Protein abundance in purified liver mitochondria of chow-fed male mice given vehicle [1-199 of 2399]

Mitochondria were isolated from the livers of male C57BL/6N mice fed chow and given oral vehicle for four weeks. The organelles were first collected by differential centrifugation and then purified further on a Percoll density gradient. These animals served as controls in a study of an oral inhibitor of mitochondrial transcription.

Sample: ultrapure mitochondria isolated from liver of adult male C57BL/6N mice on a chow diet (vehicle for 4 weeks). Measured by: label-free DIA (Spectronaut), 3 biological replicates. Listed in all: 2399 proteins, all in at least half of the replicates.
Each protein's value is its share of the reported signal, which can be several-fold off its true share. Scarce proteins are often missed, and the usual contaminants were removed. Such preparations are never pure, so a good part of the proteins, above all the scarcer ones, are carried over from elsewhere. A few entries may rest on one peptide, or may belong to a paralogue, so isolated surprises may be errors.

Atp5f1b (ATP synthase F(1) complex catalytic subunit beta, mitochondrial): 3.1%, known location: mitochondrion; Atp5f1a (ATP synthase F(1) complex subunit alpha, mitochondrial): 3.1%, known location: mitochondrion and cell membrane; Cps1 (Carbamoyl-phosphate synthase [ammonia], mitochondrial): 2.9%, known location: mitochondrion and nucleus; Aldh2 (Aldehyde dehydrogenase, mitochondrial): 2.3%, known location: mitochondrion; Acaa2 (3-ketoacyl-CoA thiolase, mitochondrial): 1.8%, known location: mitochondrion; Uox (Uricase): 1.7%, known location: peroxisome and mitochondrion; Cat (Catalase): 1.7%, known location: peroxisome; Scp2 (Sterol carrier protein 2): 1.3%, known location: cytoplasm and peroxisome; Hmgcs2 (Hydroxymethylglutaryl-CoA synthase, mitochondrial): 1.3%, known location: mitochondrion; Glud1 (Glutamate dehydrogenase 1, mitochondrial): 1.1%, known location: mitochondrion and endoplasmic reticulum; Etfb (Electron transfer flavoprotein subunit beta): 0.81%, known location: mitochondrion; Otc (Ornithine transcarbamylase, mitochondrial): 0.8%, known location: mitochondrion; Hspe1 (10 kDa heat shock protein, mitochondrial): 0.78%, known location: mitochondrion; Hadhb (Trifunctional enzyme subunit beta, mitochondrial): 0.74%, known location: mitochondrion and endoplasmic reticulum; Mtco2 (Cytochrome c oxidase subunit 2): 0.73%, known location: mitochondrion; Cox5a (Cytochrome c oxidase subunit 5A, mitochondrial): 0.71%, known location: mitochondrion; Hadh (Hydroxyacyl-coenzyme A dehydrogenase, mitochondrial): 0.68%, known location: mitochondrion and nucleus; Slc25a5 (ADP/ATP translocase 2): 0.62%, known location: mitochondrion and membrane; Mgst1 (Microsomal glutathione S-transferase 1): 0.62%, known location: endoplasmic reticulum and mitochondrion; Etfa (Electron transfer flavoprotein subunit alpha, mitochondrial): 0.61%, known location: mitochondrion; Oat (Ornithine aminotransferase, mitochondrial): 0.61%, known location: mitochondrion; Cox4i1 (Cytochrome c oxidase subunit 4 isoform 1, mitochondrial): 0.55%, known location: mitochondrion.
Acox1 (Peroxisomal acyl-coenzyme A oxidase 1): 0.55%, known location: peroxisome; Aldh6a1 (Methylmalonate-semialdehyde/malonate-semialdehyde dehydrogenase [acylating], mitochondrial): 0.53%, known location: mitochondrion; Hspd1 (60 kDa heat shock protein, mitochondrial): 0.53%, known location: mitochondrion; Aldh4a1 (Delta-1-pyrroline-5-carboxylate dehydrogenase, mitochondrial): 0.49%, known location: mitochondrion; Nudt7 (Peroxisomal coenzyme A diphosphatase NUDT7): 0.47%, known location: peroxisome; Mdh2 (Malate dehydrogenase, mitochondrial): 0.47%, known location: mitochondrion; Cyc1 (Cytochrome c1, heme protein, mitochondrial): 0.47%, known location: mitochondrion; Acat1 (Acetyl-CoA acetyltransferase, mitochondrial): 0.46%, known location: mitochondrion; Hadha (Trifunctional enzyme subunit alpha, mitochondrial): 0.46%, known location: mitochondrion; Cox5b (Cytochrome c oxidase subunit 5B, mitochondrial): 0.46%, known location: mitochondrion; Hsd17b4 (Peroxisomal multifunctional enzyme type 2): 0.45%, known location: peroxisome; Pcx (Pyruvate carboxylase): 0.45%; P4hb (Protein disulfide-isomerase): 0.43%, known location: endoplasmic reticulum and melanosome; Cox6b1 (Cytochrome c oxidase subunit 6B1): 0.42%, known location: mitochondrion; Got2 (Aspartate aminotransferase, mitochondrial): 0.42%, known location: mitochondrion and cell membrane; Atp5pd (ATP synthase peripheral stalk subunit d, mitochondrial): 0.42%, known location: mitochondrion; Cox6c (Cytochrome c oxidase subunit 6C): 0.42%, known location: mitochondrion; Cryz (Quinone oxidoreductase): 0.41%, known location: cytoplasm; Acaa1a (3-ketoacyl-CoA thiolase A, peroxisomal): 0.41%, known location: peroxisome; Shmt2 (Serine hydroxymethyltransferase, mitochondrial): 0.4%, known location: mitochondrion and cytoplasm; Mtarc2 (Mitochondrial amidoxime reducing component 2): 0.39%, known location: mitochondrion and peroxisome; Ces3b (Carboxylesterase 3B): 0.38%, known location: endoplasmic reticulum.
Ak2 (Adenylate kinase 2, mitochondrial): 0.38%, known location: mitochondrion; Decr1 (2,4-dienoyl-CoA reductase [(3E)-enoyl-CoA-producing], mitochondrial): 0.38%, known location: mitochondrion; Hspa9 (Stress-70 protein, mitochondrial): 0.38%, known location: mitochondrion and nucleus; Ces3a (Carboxylesterase 3A): 0.37%, known location: endoplasmic reticulum; Ugt1a6 (UDP-glucuronosyltransferase 1A6): 0.36%, known location: microsome and endoplasmic reticulum; Nipsnap1 (Protein NipSnap homolog 1): 0.35%, known location: mitochondrion; Atp5po (ATP synthase peripheral stalk subunit OSCP, mitochondrial): 0.34%, known location: mitochondrion; Cyb5a (Cytochrome b5): 0.34%, known location: endoplasmic reticulum and microsome membrane; Hoga1 (4-hydroxy-2-oxoglutarate aldolase, mitochondrial): 0.34%, known location: mitochondrion; Ndufa4 (Cytochrome c oxidase subunit NDUFA4): 0.34%, known location: mitochondrion; Gcdh (Glutaryl-CoA dehydrogenase, mitochondrial): 0.34%, known location: mitochondrion; Eci1 (Enoyl-CoA delta isomerase 1, mitochondrial): 0.34%, known location: mitochondrion; Tst (Thiosulfate sulfurtransferase): 0.34%, known location: mitochondrion; Acsm1 (Acyl-coenzyme A synthetase ACSM1, mitochondrial): 0.33%, known location: mitochondrion; Cs (Citrate synthase, mitochondrial): 0.33%, known location: mitochondrion; Sardh (Sarcosine dehydrogenase, mitochondrial): 0.32%, known location: mitochondrion; Uqcrfs1 (Cytochrome b-c1 complex subunit Rieske, mitochondrial): 0.32%, known location: mitochondrion; Fdx1 (Adrenodoxin, mitochondrial): 0.32%, known location: mitochondrion; Cyb5r3 (NADH-cytochrome b5 reductase 3): 0.32%, known location: endoplasmic reticulum and mitochondrion; Suclg1 (Succinate--CoA ligase [ADP/GDP-forming] subunit alpha, mitochondrial): 0.31%, known location: mitochondrion; Atp5f1c (ATP synthase F(1) complex subunit gamma, mitochondrial): 0.31%, known location: mitochondrion; Uqcrc1 (Cytochrome b-c1 complex subunit 1, mitochondrial): 0.31%, known location: mitochondrion.
Hsd17b10 (17beta-hydroxysteroid dehydrogenase type 10/short chain L-3-hydroxyacyl-CoA dehydrogenase): 0.31%; Prdx3 (Thioredoxin-dependent peroxide reductase, mitochondrial): 0.3%, known location: mitochondrion and cytoplasm; Sdhb (Succinate dehydrogenase [ubiquinone] iron-sulfur subunit, mitochondrial): 0.29%, known location: mitochondrion; Acaa1b (3-ketoacyl-CoA thiolase B, peroxisomal): 0.29%, known location: peroxisome; Acsl1 (Long-chain-fatty-acid--CoA ligase 1): 0.29%, known location: mitochondrion and peroxisome; Bdh1 (D-beta-hydroxybutyrate dehydrogenase, mitochondrial): 0.29%, known location: mitochondrion; Acsf2 (Medium-chain acyl-CoA ligase ACSF2, mitochondrial): 0.28%, known location: mitochondrion; Ehhadh (Peroxisomal bifunctional enzyme): 0.28%, known location: peroxisome; Acadm (Medium-chain specific acyl-CoA dehydrogenase, mitochondrial): 0.28%, known location: mitochondrion; Acadl (Long-chain specific acyl-CoA dehydrogenase, mitochondrial): 0.28%; Hspa8 (Heat shock cognate 71 kDa protein): 0.27%, known location: cytoplasm and melanosome; Echs1 (Enoyl-CoA hydratase, mitochondrial): 0.27%, known location: mitochondrion; Atp5pf (ATP synthase peripheral stalk subunit F6, mitochondrial): 0.26%, known location: mitochondrion; Cyp27a1 (Sterol 26-hydroxylase, mitochondrial): 0.26%, known location: mitochondrion; Etfdh (Electron transfer flavoprotein-ubiquinone oxidoreductase, mitochondrial): 0.26%, known location: mitochondrion; Ivd (Isovaleryl-CoA dehydrogenase, mitochondrial): 0.25%, known location: mitochondrion; Sdha (Succinate dehydrogenase [ubiquinone] flavoprotein subunit, mitochondrial): 0.25%, known location: mitochondrion; Hibadh (3-hydroxyisobutyrate dehydrogenase, mitochondrial): 0.25%, known location: mitochondrion; Uqcrc2 (Cytochrome b-c1 complex subunit 2, mitochondrial): 0.25%, known location: mitochondrion; Slc25a12 (Electrogenic aspartate/glutamate antiporter SLC25A12, mitochondrial): 0.25%, known location: mitochondrion; Pdia3 (Protein disulfide-isomerase A3): 0.24%, known location: endoplasmic reticulum and melanosome; Atp5mf (ATP synthase F(0) complex subunit f, mitochondrial): 0.24%, known location: mitochondrion.
Phb2 (Prohibitin-2): 0.24%, known location: mitochondrion and cytoplasm; Atp5f1d (ATP synthase F(1) complex subunit delta, mitochondrial): 0.24%, known location: mitochondrion; Maob (Amine oxidase [flavin-containing] B): 0.24%, known location: mitochondrion; Atp5pb (ATP synthase peripheral stalk subunit b, mitochondrial): 0.24%, known location: mitochondrion; Dld (Dihydrolipoyl dehydrogenase, mitochondrial): 0.24%, known location: mitochondrion and nucleus; Aco2 (Aconitate hydratase, mitochondrial): 0.24%, known location: mitochondrion; Ephx2 (Bifunctional epoxide hydrolase 2): 0.23%, known location: cytoplasm and peroxisome; Slc25a13 (Electrogenic aspartate/glutamate antiporter SLC25A13, mitochondrial): 0.23%, known location: mitochondrion; Hmgcl (Hydroxymethylglutaryl-CoA lyase, mitochondrial): 0.23%, known location: mitochondrion and peroxisome; Ces1c (Carboxylesterase 1C): 0.22%, known location: endoplasmic reticulum; Cox7a2 (Cytochrome c oxidase subunit 7A2, mitochondrial): 0.22%, known location: mitochondrion; Ugt2b5 (UDP-glucuronosyltransferase): 0.22%; Abcd3 (ATP-binding cassette sub-family D member 3): 0.22%, known location: peroxisome; Ak3 (GTP:AMP phosphotransferase AK3, mitochondrial): 0.22%, known location: mitochondrion; Cycs (Cytochrome c, somatic): 0.22%, known location: mitochondrion; Glyat (Glycine N-acyltransferase): 0.22%, known location: mitochondrion; Hspa5 (Endoplasmic reticulum chaperone BiP): 0.22%, known location: endoplasmic reticulum and melanosome; Hsp90b1 (Endoplasmin): 0.21%, known location: endoplasmic reticulum and sarcoplasmic reticulum lumen; Acad11 (Acyl-CoA dehydrogenase family member 11): 0.21%, known location: peroxisome and mitochondrion; Dbt (Lipoamide acyltransferase component of branched-chain alpha-keto acid dehydrogenase complex, mitochondrial): 0.21%, known location: mitochondrion; Uqcrb (Cytochrome b-c1 complex subunit 7): 0.2%, known location: mitochondrion; Atp5me (ATP synthase F(0) complex subunit e, mitochondrial): 0.2%, known location: mitochondrion.
Uqcrq (Cytochrome b-c1 complex subunit 8): 0.2%, known location: mitochondrion; Dmgdh (Dimethylglycine dehydrogenase, mitochondrial): 0.2%, known location: mitochondrion; Ppib (Peptidyl-prolyl cis-trans isomerase B): 0.2%, known location: endoplasmic reticulum and melanosome; Slc25a3 (Solute carrier family 25 member 3): 0.2%, known location: mitochondrion; Dlat (Dihydrolipoyllysine-residue acetyltransferase component of pyruvate dehydrogenase complex, mitochondrial): 0.2%, known location: mitochondrion; Tufm (Elongation factor Tu, mitochondrial): 0.19%, known location: mitochondrion; Phb1 (Prohibitin 1): 0.19%, known location: mitochondrion and nucleus; Urah (5-hydroxyisourate hydrolase): 0.19%, known location: peroxisome; Ugt2b1 (UDP-glucuronosyltransferase): 0.19%; Dhrs4 (Dehydrogenase/reductase SDR family member 4): 0.19%, known location: peroxisome; Abat (4-aminobutyrate aminotransferase, mitochondrial): 0.19%, known location: mitochondrion; Pdha1 (Pyruvate dehydrogenase E1 component subunit alpha, somatic form, mitochondrial): 0.19%, known location: mitochondrion; Atp5mc2/Atp5mc3/Atp5mc1 (ATP synthase F(0) complex subunit C2, mitochondrial): 0.19%, known location: mitochondrion; Pipox (Peroxisomal sarcosine oxidase): 0.19%, known location: peroxisome; Pgrmc1 (Membrane-associated progesterone receptor component 1): 0.18%, known location: microsome membrane and endoplasmic reticulum; Prdx5 (Peroxiredoxin-5, mitochondrial): 0.18%, known location: mitochondrion and cytoplasm; Aass (Alpha-aminoadipic semialdehyde synthase, mitochondrial): 0.18%, known location: mitochondrion; Bphl (Serine hydrolase BPHL): 0.18%, known location: mitochondrion; Uqcrh (Cytochrome b-c1 complex subunit 6, mitochondrial): 0.18%, known location: mitochondrion; Acadvl (Very long-chain specific acyl-CoA dehydrogenase, mitochondrial): 0.18%, known location: mitochondrion; Hacl1 (2-hydroxyacyl-CoA lyase 1): 0.17%, known location: peroxisome; Keg1 (Glycine N-acyltransferase-like protein Keg1): 0.17%, known location: cytoplasm and cytoskeleton.
Idh2 (Isocitrate dehydrogenase [NADP], mitochondrial): 0.17%, known location: mitochondrion; Calr (Calreticulin): 0.17%, known location: endoplasmic reticulum and cytoplasm; Aldh7a1 (Alpha-aminoadipic semialdehyde dehydrogenase): 0.17%, known location: cytoplasm and cytosol; Slc25a20 (Mitochondrial carnitine/acylcarnitine carrier protein): 0.17%, known location: mitochondrion; Sod2 (Superoxide dismutase [Mn], mitochondrial): 0.17%, known location: mitochondrion; Cpt2 (Carnitine O-palmitoyltransferase 2, mitochondrial): 0.17%, known location: mitochondrion; Acads (Short-chain specific acyl-CoA dehydrogenase, mitochondrial): 0.17%, known location: mitochondrion; Ech1 (Delta(3,5)-Delta(2,4)-dienoyl-CoA isomerase, mitochondrial): 0.17%, known location: mitochondrion and peroxisome; Agxt2 (Alanine--glyoxylate aminotransferase 2, mitochondrial): 0.16%, known location: mitochondrion; Dlst (Dihydrolipoyllysine-residue succinyltransferase component of 2-oxoglutarate dehydrogenase complex, mitochondrial): 0.16%, known location: mitochondrion and nucleus; Cisd1 (CDGSH iron-sulfur domain-containing protein 1): 0.16%, known location: mitochondrion; Chdh (Choline dehydrogenase, mitochondrial): 0.16%, known location: mitochondrion; Agxt (Alanine--glyoxylate aminotransferase): 0.16%, known location: peroxisome and mitochondrion; Mup2 (Major urinary protein 2): 0.16%, known location: secreted; Ces1d (Carboxylesterase 1D): 0.16%, known location: endoplasmic reticulum and cytoplasm; Acox2 (Peroxisomal acyl-coenzyme A oxidase 2): 0.16%, known location: peroxisome; Suclg2 (Succinate--CoA ligase [GDP-forming] subunit beta, mitochondrial): 0.16%, known location: mitochondrion; Ugt2a3 (UDP-glucuronosyltransferase 2A3): 0.15%, known location: membrane; Eef1a1 (Elongation factor 1-alpha 1): 0.15%, known location: cytoplasm and nucleus; Fmo5 (Flavin-containing monooxygenase 5): 0.15%, known location: microsome membrane and endoplasmic reticulum; Ndufs1 (NADH-ubiquinone oxidoreductase 75 kDa subunit, mitochondrial): 0.15%, known location: mitochondrion; Gatd3 (Glutamine amidotransferase-like class 1 domain-containing protein 3, mitochondrial): 0.15%, known location: mitochondrion.
Pdhb (Pyruvate dehydrogenase E1 component subunit beta, mitochondrial): 0.15%, known location: mitochondrion; Decr2 (Peroxisomal 2,4-dienoyl-CoA reductase [(3E)-enoyl-CoA-producing]): 0.14%, known location: peroxisome; Cyp2e1 (Cytochrome P450 2E1): 0.14%, known location: endoplasmic reticulum and microsome membrane; Aifm1 (Apoptosis-inducing factor 1, mitochondrial): 0.14%, known location: mitochondrion and cytoplasm; Gstk1 (Glutathione S-transferase kappa 1): 0.14%, known location: mitochondrion; Ogdh (2-oxoglutarate dehydrogenase complex component E1): 0.14%, known location: mitochondrion and nucleus; Cyp2c29 (Cytochrome P450 2C29): 0.14%, known location: endoplasmic reticulum and microsome membrane; Ces1f (Carboxylesterase 1F): 0.14%, known location: lipid droplet and cytoplasm; Fh (Fumarate hydratase, mitochondrial): 0.14%, known location: mitochondrion and cytoplasm; Vdac1 (Non-selective voltage-gated ion channel VDAC1): 0.14%, known location: mitochondrion and cell membrane; Mup7 (Major urinary protein 7): 0.14%; Ugt2b36 (UDP-glucuronosyltransferase): 0.14%; Pecr (Peroxisomal trans-2-enoyl-CoA reductase): 0.14%, known location: peroxisome; Timm13 (Mitochondrial import inner membrane translocase subunit Tim13): 0.14%, known location: mitochondrion; Trap1 (Heat shock protein 75 kDa, mitochondrial): 0.14%, known location: mitochondrion; Suox (Sulfite oxidase, mitochondrial): 0.14%, known location: mitochondrion; Ugt1a1 (UDP-glucuronosyltransferase 1A1): 0.14%, known location: endoplasmic reticulum; Rida (2-iminobutanoate/2-iminopropanoate deaminase): 0.14%, known location: cytoplasm and nucleus; Ssr1 (Translocon-associated protein subunit alpha): 0.13%, known location: endoplasmic reticulum; Aadat (Kynurenine/alpha-aminoadipate aminotransferase, mitochondrial): 0.13%, known location: mitochondrion; Slc25a10 (Mitochondrial dicarboxylate carrier): 0.13%, known location: mitochondrion; Prodh (Proline dehydrogenase 1, mitochondrial): 0.13%, known location: mitochondrion.
Sucla2 (Succinate--CoA ligase [ADP-forming] subunit beta, mitochondrial): 0.13%, known location: mitochondrion; Ldhd (Probable D-lactate dehydrogenase, mitochondrial): 0.13%, known location: mitochondrion; Actb (Actin, cytoplasmic 1): 0.13%, known location: cytoplasm and cytoskeleton; Mtarc1 (Mitochondrial amidoxime-reducing component 1): 0.13%, known location: mitochondrion and membrane; Mup14 (Major urinary protein 14): 0.13%; Hsd17b8 ((3R)-3-hydroxyacyl-CoA dehydrogenase): 0.13%, known location: mitochondrion; Slc27a2 (Long-chain fatty acid transport protein 2): 0.13%, known location: endoplasmic reticulum and peroxisome; Aldh3a2 (Aldehyde dehydrogenase family 3 member A2): 0.12%, known location: membrane and microsome membrane; Pcca (Propionyl-CoA carboxylase alpha chain, mitochondrial): 0.12%, known location: mitochondrion; Phyh (Phytanoyl-CoA dioxygenase, peroxisomal): 0.12%, known location: peroxisome; Ndufc2 (NADH dehydrogenase [ubiquinone] 1 subunit C2): 0.12%, known location: mitochondrion; Hint2 (Adenosine 5'-monophosphoramidase HINT2): 0.12%, known location: mitochondrion; C1qbp (Complement component 1 Q subcomponent-binding protein, mitochondrial): 0.12%; Gpd1 (Glycerol-3-phosphate dehydrogenase [NAD(+)], cytoplasmic): 0.12%, known location: cytoplasm; Eci2 (Enoyl-CoA delta isomerase 2): 0.12%, known location: mitochondrion and peroxisome; Slc25a22 (Mitochondrial glutamate carrier 1): 0.12%, known location: mitochondrion; Atp5mg (ATP synthase F(0) complex subunit g, mitochondrial): 0.12%, known location: mitochondrion; Acbd5 (Acyl-CoA-binding domain-containing protein 5): 0.12%, known location: peroxisome; Mtatp8 (ATP synthase F(0) complex subunit 8): 0.12%, known location: mitochondrion; Gpx1 (Glutathione peroxidase 1): 0.12%, known location: cytoplasm and mitochondrion; Slc25a1 (Tricarboxylate transport protein, mitochondrial): 0.12%, known location: mitochondrion; Ethe1 (Persulfide dioxygenase ETHE1, mitochondrial): 0.11%, known location: cytoplasm and nucleus.
Fabp1 (Fatty acid-binding protein, liver): 0.11%, known location: cytoplasm.

The ATP synthase alpha and beta subunits, Cps1, Aldh2 and beta-oxidation enzymes dominate, as expected for liver mitochondria. Peroxisomal proteins (uricase, catalase, Acox1, Nudt7) and ER proteins (P4hb, carboxylesterases, Ugt1a6) are also prominent. These organelles co-sediment with mitochondria on density gradients, so the fraction is not purely mitochondrial.